**Oryctolagus cuniculus CCT6 – T-complex protein 1 subunit zeta [O77622]**

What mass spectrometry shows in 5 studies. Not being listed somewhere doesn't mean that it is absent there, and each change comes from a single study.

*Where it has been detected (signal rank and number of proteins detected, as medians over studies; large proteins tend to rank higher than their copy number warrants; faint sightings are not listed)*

- adipose-derived mesenchymal stem cells	no. 84 of 1800 (1 study)
- seminal plasma	no. 56 of 460 (1 study)
- heart left ventricle	no. 580 of 4300 (1 study)
- liver (Oryctolagus cuniculus with Rabbit haemorrhagic disease virus)	no. 500 of 1200 (1 study)
- liver	no. 490 of 1100 (1 study)

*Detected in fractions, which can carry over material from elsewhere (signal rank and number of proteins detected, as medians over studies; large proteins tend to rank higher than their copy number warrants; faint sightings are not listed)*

- brain, extracellular vesicles	no. 69 of 1600 (1 study)
- sperm, membranes	no. 65 of 680 (1 study)